Title: Sus scrofa ribosomal protein L3 like (RPL3L) [A0A287BKN5]

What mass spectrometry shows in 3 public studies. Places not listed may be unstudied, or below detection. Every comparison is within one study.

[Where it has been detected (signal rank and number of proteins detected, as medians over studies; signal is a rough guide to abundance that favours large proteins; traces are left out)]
skeletal muscle — rank 710 of 3000 (1 study)
longissimus dorsi muscle — rank 1000 of 5100 (1 study)
heart left ventricle — rank 1300 of 3500 (1 study)

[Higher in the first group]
6 months vs 0 months old, large-body Lijiang pigs [longissimus dorsi muscle of large-body Lijiang pigs]: 2.3× (n=3)

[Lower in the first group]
Duchenne muscular dystrophy model (DMD exon 52 deletion) vs wild type [skeletal muscle (tibialis cranialis) of 3.5-month-old pigs]: 1.8× (n=3)